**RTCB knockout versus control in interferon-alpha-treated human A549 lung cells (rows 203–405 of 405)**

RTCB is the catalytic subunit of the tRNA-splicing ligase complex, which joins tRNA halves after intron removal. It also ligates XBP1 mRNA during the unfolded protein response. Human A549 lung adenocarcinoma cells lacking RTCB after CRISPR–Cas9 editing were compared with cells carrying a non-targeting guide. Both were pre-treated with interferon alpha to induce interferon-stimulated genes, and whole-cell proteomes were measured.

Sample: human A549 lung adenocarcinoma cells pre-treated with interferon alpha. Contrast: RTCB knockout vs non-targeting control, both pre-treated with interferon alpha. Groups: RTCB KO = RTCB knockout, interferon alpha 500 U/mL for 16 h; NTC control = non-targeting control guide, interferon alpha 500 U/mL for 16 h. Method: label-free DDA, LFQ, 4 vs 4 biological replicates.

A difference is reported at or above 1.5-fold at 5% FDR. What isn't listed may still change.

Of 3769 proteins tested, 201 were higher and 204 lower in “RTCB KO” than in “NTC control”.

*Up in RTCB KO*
ATP6V1G1 (V-type proton ATPase subunit G 1): 1.8-fold, q=0.006; GBA1 (Lysosomal acid glucosylceramidase): 1.8-fold, q=0.009; HDDC3 (Guanosine-3',5'-bis(diphosphate) 3'-pyrophosphohydrolase MESH1): 1.8-fold, q=0.003; ECI1 (Enoyl-CoA delta isomerase 1, mitochondrial): 1.8-fold, q=0.003; PTGR1 (Prostaglandin reductase 1): 1.8-fold, q=0.002; FAM3C (Protein FAM3C): 1.8-fold, q=0.01; RHOT1 (Mitochondrial Rho GTPase 1): 1.8-fold, q=0.04; STOM (Stomatin): 1.7-fold, q=0.003; AKR1B10 (Aldo-keto reductase family 1 member B10): 1.7-fold, q=0.0005; GTF3C4 (General transcription factor 3C polypeptide 4): 1.7-fold, q=0.04.
KRT18 (Keratin, type I cytoskeletal 18): 1.7-fold, q=0.0008; NPEPL1 (Probable aminopeptidase NPEPL1): 1.7-fold, q=0.002; UTP11 (Probable U3 small nucleolar RNA-associated protein 11): 1.7-fold, q=0.04; KRT8 (Keratin, type II cytoskeletal 8): 1.7-fold, q=0.0001; GAA (Lysosomal alpha-glucosidase): 1.7-fold, q=0.002; PSAT1 (Phosphoserine aminotransferase): 1.7-fold, q=0.0004; VAT1 (Synaptic vesicle membrane protein VAT-1 homolog): 1.7-fold, q=0.004; CEACAM6 (Cell adhesion molecule CEACAM6): 1.7-fold, q=0.01; CAV2 (Caveolin-2): 1.7-fold, q=0.02; CTSD (Cathepsin D): 1.7-fold, q=0.003.
NEK9 (Serine/threonine-protein kinase Nek9): 1.7-fold, q=0.004; EIF4A2 (Eukaryotic initiation factor 4A-II): 1.6-fold, q=0.02; ABHD14B (Putative protein-lysine deacylase ABHD14B): 1.6-fold, q=0.002; TMEM201 (Transmembrane protein 201): 1.6-fold, q=0.03; ALDH4A1 (Delta-1-pyrroline-5-carboxylate dehydrogenase, mitochondrial): 1.6-fold, q=0.02; CRIP1 (Cysteine-rich protein 1): 1.6-fold, q=0.009; UQCRQ (Cytochrome b-c1 complex subunit 8): 1.6-fold, q=0.006; SLC2A1 (Solute carrier family 2, facilitated glucose transporter member 1): 1.6-fold, q=0.007; FDXR (NADPH:adrenodoxin oxidoreductase, mitochondrial): 1.6-fold, q=0.0003; DHRS7 (Dehydrogenase/reductase SDR family member 7): 1.6-fold, q=0.004.
S100A6 (Protein S100-A6): 1.6-fold, q=0.003; CDS2 (Phosphatidate cytidylyltransferase 2): 1.6-fold, q=0.002; LYPLAL1 (Lysophospholipase-like protein 1): 1.6-fold, q=0.004; GNS (N-acetylglucosamine-6-sulfatase): 1.6-fold, q=0.02; CDKN2AIP (CDKN2A-interacting protein): 1.6-fold, q=0.006; CORO1B (Coronin-1B): 1.6-fold, q=0.001; FLOT2 (Flotillin-2): 1.6-fold, q=0.008; VCAN (Versican core protein): 1.6-fold, q=0.005; NIP7 (60S ribosome subunit biogenesis protein NIP7 homolog): 1.6-fold, q=0.01; PI4K2A (Phosphatidylinositol 4-kinase type 2-alpha): 1.6-fold, q=0.04.
DECR1 (2,4-dienoyl-CoA reductase [(3E)-enoyl-CoA-producing], mitochondrial): 1.6-fold, q=0.001; PTER (N-acetyltaurine hydrolase): 1.6-fold, q=0.008; AP1M1 (AP-1 complex subunit mu-1): 1.6-fold, q=0.04; ERP29 (Endoplasmic reticulum resident protein 29): 1.6-fold, q=0.003; ARHGAP1 (Rho GTPase-activating protein 1): 1.6-fold, q=0.001; SLC7A11 (Cystine/glutamate transporter): 1.6-fold, q=0.02; GLB1 (Beta-galactosidase): 1.6-fold, q=0.01; EXOC5 (Exocyst complex component 5): 1.6-fold, q=0.004; ANXA4 (Annexin A4): 1.6-fold, q=0.0003; THOC5 (THO complex subunit 5): 1.6-fold, q=0.01.
CHMP4B (Charged multivesicular body protein 4b): 1.6-fold, q=0.001; SDSL (Serine dehydratase-like): 1.6-fold, q=0.01; GCLC (Glutamate--cysteine ligase catalytic subunit): 1.6-fold, q=0.002; SCAMP2 (Secretory carrier-associated membrane protein 2): 1.6-fold, q=0.03; WDR11 (WD repeat-containing protein 11): 1.5-fold, q=0.04; NDUFB9 (NADH dehydrogenase [ubiquinone] 1 beta subcomplex subunit 9): 1.5-fold, q=0.01; RHOB (Rho-related GTP-binding protein RhoB): 1.5-fold, q=0.02; NHEJ1 (Non-homologous end-joining factor 1): 1.5-fold, q=0.04; ERMP1 (Endoplasmic reticulum metallopeptidase 1): 1.5-fold, q=0.007; EARS2 (Nondiscriminating glutamyl-tRNA synthetase EARS2, mitochondrial): 1.5-fold, q=0.009.
ACSS2 (Acetyl-coenzyme A synthetase, cytoplasmic): 1.5-fold, q=0.03; ATP5PO (ATP synthase peripheral stalk subunit OSCP, mitochondrial): 1.5-fold, q=0.0006; WBP2 (WW domain-binding protein 2): 1.5-fold, q=0.04; RIDA (2-iminobutanoate/2-iminopropanoate deaminase): 1.5-fold, q=0.05; TRNT1 (CCA tRNA nucleotidyltransferase 1, mitochondrial): 1.5-fold, q=0.006; EPHX1 (Epoxide hydrolase 1): 1.5-fold, q=0.007; BCKDHA (2-oxoisovalerate dehydrogenase subunit alpha, mitochondrial): 1.5-fold, q=0.03; UFM1 (Ubiquitin-fold modifier 1): 1.5-fold, q=0.01; UQCR10 (Cytochrome b-c1 complex subunit 9): 1.5-fold, q=0.01; ATP6V0A1 (V-type proton ATPase 116 kDa subunit a 1): 1.5-fold, q=0.02.
SCP2 (Sterol carrier protein 2): 1.5-fold, q=0.004; GSTP1 (Glutathione S-transferase P): 1.5-fold, q=0.001; NIPSNAP3A (Protein NipSnap homolog 3A): 1.5-fold, q=0.04; ALDH1B1 (Aldehyde dehydrogenase X, mitochondrial): 1.5-fold, q=0.002; SULT1A4/SULT1A3 (Sulfotransferase 1A4): 1.5-fold, q=0.005; BAX (Apoptosis regulator BAX): 1.5-fold, q=0.02; ALDH1A1 (Aldehyde dehydrogenase 1A1): 1.5-fold, q=0.001.

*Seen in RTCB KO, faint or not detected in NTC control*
IFT74 (Intraflagellar transport protein 74 homolog): 4/4 replicates; HSPA13 (Heat shock 70 kDa protein 13): 4/4 replicates; PDF (Peptide deformylase, mitochondrial): 4/4 replicates; TMEM65 (Transmembrane protein 65): 4/4 replicates; GALNT14 (Polypeptide N-acetylgalactosaminyltransferase 14): 4/4 replicates; MPI (Mannose-6-phosphate isomerase): 4/4 replicates; FAM169A (Soluble lamin-associated protein of 75 kDa): 4/4 replicates; RPTOR (Regulatory-associated protein of mTOR): 4/4 replicates; FAM20B (Glycosaminoglycan xylosylkinase): 4/4 replicates; MAPRE3 (Microtubule-associated protein RP/EB family member 3): 4/4 replicates; COQ3 (Ubiquinone biosynthesis O-methyltransferase, mitochondrial): 4/4 replicates; SGPP1 (Sphingosine-1-phosphate phosphatase 1): 4/4 replicates; PTBP2 (Polypyrimidine tract-binding protein 2): 4/4 replicates; VAV2 (Guanine nucleotide exchange factor VAV2): 4/4 replicates; GATB (Glutamyl-tRNA(Gln) amidotransferase subunit B, mitochondrial): 4/4 replicates; RNF31 (E3 ubiquitin-protein ligase RNF31): 4/4 replicates; NEO1 (Neogenin): 4/4 replicates; STAT5B/STAT5A (Signal transducer and activator of transcription 5B): 4/4 replicates; PCIF1 (mRNA (2'-O-methyladenosine-N(6)-)-methyltransferase): 4/4 replicates; PEX6 (Peroxisomal ATPase PEX6): 4/4 replicates; GDPGP1 (GDP-D-glucose phosphorylase 1): 4/4 replicates.

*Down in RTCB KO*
PRIM1 (DNA primase small subunit): 1.9-fold, q=0.004; NTMT1 (N-terminal Xaa-Pro-Lys N-methyltransferase 1): 1.9-fold, q=0.05; NRP2 (Neuropilin-2): 1.9-fold, q=0.009; CCDC137 (Coiled-coil domain-containing protein 137): 1.9-fold, q=0.03; TFPI2 (Tissue factor pathway inhibitor 2): 1.9-fold, q=0.009; MAP4K3 (Mitogen-activated protein kinase kinase kinase kinase 3): 1.8-fold, q=0.02; TXNDC9 (Thioredoxin domain-containing protein 9): 1.8-fold, q=0.002; LEO1 (RNA polymerase-associated protein LEO1): 1.8-fold, q=0.007; CEP55 (Centrosomal protein of 55 kDa): 1.8-fold, q=0.05; RFC2 (Replication factor C subunit 2): 1.8-fold, q=0.001; TMEM97 (Sigma intracellular receptor 2): 1.8-fold, q=0.03; WDR74 (WD repeat-containing protein 74): 1.8-fold, q=0.008; NFS1 (Cysteine desulfurase): 1.8-fold, q=0.01; UCK2 (Uridine-cytidine kinase 2): 1.8-fold, q=0.003.
WDHD1 (WD repeat and HMG-box DNA-binding protein 1): 1.8-fold, q=0.002; MRTO4 (mRNA turnover protein 4 homolog): 1.7-fold, q=0.007; MTRR (Methionine synthase reductase): 1.7-fold, q=0.01; NBN (Nibrin): 1.7-fold, q=0.03; INA (Alpha-internexin): 1.7-fold, q=0.008; COX7B (Cytochrome c oxidase subunit 7B, mitochondrial): 1.7-fold, q=0.04; ARHGAP29 (Rho GTPase-activating protein 29): 1.7-fold, q=0.01; ARL6IP1 (ADP-ribosylation factor-like protein 6-interacting protein 1): 1.7-fold, q=0.01; XRN1 (5'-3' exoribonuclease 1): 1.7-fold, q=0.02; ZNF638 (Zinc finger protein 638): 1.7-fold, q=0.002; TRABD (TraB domain-containing protein): 1.7-fold, q=0.05; RAB32 (Ras-related protein Rab-32): 1.7-fold, q=0.005; IFI35 (Interferon-induced 35 kDa protein): 1.7-fold, q=0.002; CHORDC1 (Cysteine and histidine-rich domain-containing protein 1): 1.7-fold, q=0.0004.
SLC35F6 (Solute carrier family 35 member F6): 1.7-fold, q=0.01; EIF3K (Eukaryotic translation initiation factor 3 subunit K): 1.7-fold, q=0.002; SMAP (Small acidic protein): 1.7-fold, q=0.04; ENAH (Protein enabled homolog): 1.7-fold, q=0.001; RTN4RL2 (Reticulon-4 receptor-like 2): 1.7-fold, q=0.0006; ERCC4 (DNA repair endonuclease XPF): 1.7-fold, q=0.002; CSDE1 (Cold shock domain-containing protein E1): 1.7-fold, q=0.004; MPZL1 (Myelin protein zero-like protein 1): 1.7-fold, q=0.009; BAZ1A (Bromodomain adjacent to zinc finger domain protein 1A): 1.7-fold, q=0.0009; SH3GLB1 (Endophilin-B1): 1.7-fold, q=0.05; NFKB2 (Nuclear factor NF-kappa-B p100 subunit): 1.7-fold, q=0.005; GOLGA4 (Golgin subfamily A member 4): 1.7-fold, q=0.006; SDC1 (Syndecan-1): 1.7-fold, q=0.003; JAK1 (Tyrosine-protein kinase JAK1): 1.7-fold, q=0.004.
MCMBP (Mini-chromosome maintenance complex-binding protein): 1.6-fold, q=0.004; GEMIN6 (Gem-associated protein 6): 1.6-fold, q=0.03; TELO2 (Telomere length regulation protein TEL2 homolog): 1.6-fold, q=0.01; IFIT1 (Antiviral innate immune response effector IFIT1): 1.6-fold, q=0.006; FASTKD2 (FAST kinase domain-containing protein 2, mitochondrial): 1.6-fold, q=0.01; DOCK1 (Dedicator of cytokinesis protein 1): 1.6-fold, q=0.01; ZNRD2 (Protein ZNRD2): 1.6-fold, q=0.008; MAPKAPK2 (MAP kinase-activated protein kinase 2): 1.6-fold, q=0.03; UNC13D (Protein unc-13 homolog D): 1.6-fold, q=0.007; HELLS (Lymphoid-specific helicase): 1.6-fold, q=0.03; IRF2BP2 (Interferon regulatory factor 2-binding protein 2): 1.6-fold, q=0.002; TIPIN (TIMELESS-interacting protein): 1.6-fold, q=0.04; RAB18 (Ras-related protein Rab-18): 1.6-fold, q=0.01; UTP25 (U3 small nucleolar RNA-associated protein 25 homolog): 1.6-fold, q=0.05.
YBX1 (Y-box-binding protein 1): 1.6-fold, q=0.01; ACBD3 (Golgi resident protein GCP60): 1.6-fold, q=0.006; TTC4 (Tetratricopeptide repeat protein 4): 1.6-fold, q=0.005; HAT1 (Histone acetyltransferase type B catalytic subunit): 1.6-fold, q=0.01; PHIP (PH-interacting protein): 1.6-fold, q=0.02; POLA2 (DNA polymerase alpha subunit B): 1.6-fold, q=0.05; PARP14 (Protein mono-ADP-ribosyltransferase PARP14): 1.6-fold, q=0.03; ATL2 (Atlastin-2): 1.6-fold, q=0.006; SMC2 (Structural maintenance of chromosomes protein 2): 1.6-fold, q=0.001; SYNM (Synemin): 1.6-fold, q=0.02; GPATCH8 (G patch domain-containing protein 8): 1.6-fold, q=0.006; SCAF8 (SR-related and CTD-associated factor 8): 1.6-fold, q=0.04; MANF (Mesencephalic astrocyte-derived neurotrophic factor): 1.6-fold, q=0.008; H1-10 (Histone H1.10): 1.6-fold, q=0.004.
PRPF31 (U4/U6 small nuclear ribonucleoprotein Prp31): 1.6-fold, q=0.003; DDX5 (Probable ATP-dependent RNA helicase DDX5): 1.6-fold, q=0.0002; DNMT1 (DNA (cytosine-5)-methyltransferase 1): 1.6-fold, q=0.0006; OAS3 (2'-5'-oligoadenylate synthase 3): 1.6-fold, q=0.002; STX12 (Syntaxin-12): 1.6-fold, q=0.04; SLC4A1AP (Kanadaptin): 1.6-fold, q=0.005; MRPS18A (Large ribosomal subunit protein mL66): 1.6-fold, q=0.04; RPS21 (Small ribosomal subunit protein eS21): 1.6-fold, q=0.009; SPC25 (Kinetochore protein Spc25): 1.6-fold, q=0.04; NCOR2 (Nuclear receptor corepressor 2): 1.6-fold, q=0.007; CDK1 (Cyclin-dependent kinase 1): 1.6-fold, q=0.002; DCBLD2 (Discoidin, CUB and LCCL domain-containing protein 2): 1.5-fold, q=0.01; ANLN (Anillin): 1.5-fold, q=0.03; MLPH (Melanophilin): 1.5-fold, q=0.01.
ZNF622 (Cytoplasmic 60S subunit biogenesis factor ZNF622): 1.5-fold, q=0.01; SLC6A6 (Sodium- and chloride-dependent taurine transporter): 1.5-fold, q=0.02; AK6 (Adenylate kinase isoenzyme 6): 1.5-fold, q=0.02; GIGYF2 (GRB10-interacting GYF protein 2): 1.5-fold, q=0.007; CSRP1 (Cysteine and glycine-rich protein 1): 1.5-fold, q=0.0006; ZPR1 (Zinc finger protein ZPR1): 1.5-fold, q=0.02; DDX56 (Probable ATP-dependent RNA helicase DDX56): 1.5-fold, q=0.003; DNAJA1 (DnaJ homolog subfamily A member 1): 1.5-fold, q=0.0004; PTDSS2 (Phosphatidylserine synthase 2): 1.5-fold, q=0.009; BUD23 (18S rRNA (guanine-N(7))-methyltransferase): 1.5-fold, q=0.005; UBE2K (Ubiquitin-conjugating enzyme E2 K): 1.5-fold, q=0.002; SQLE (Squalene monooxygenase): 1.5-fold, q=0.02; TMEM205 (Transmembrane protein 205): 1.5-fold, q=0.006; DHX16 (Pre-mRNA-splicing factor ATP-dependent RNA helicase DHX16): 1.5-fold, q=0.01.
MDN1 (Midasin): 1.5-fold, q=0.01; UTS2 (Urotensin-2): 1.5-fold, q=0.03; EPB41L2 (Band 4.1-like protein 2): 1.5-fold, q=0.006; NOM1 (Nucleolar MIF4G domain-containing protein 1): 1.5-fold, q=0.02; SMC4 (Structural maintenance of chromosomes protein 4): 1.5-fold, q=0.001; NFKBIB (NF-kappa-B inhibitor beta): 1.5-fold, q=0.04; SLC4A2 (Anion exchange protein 2): 1.5-fold, q=0.009.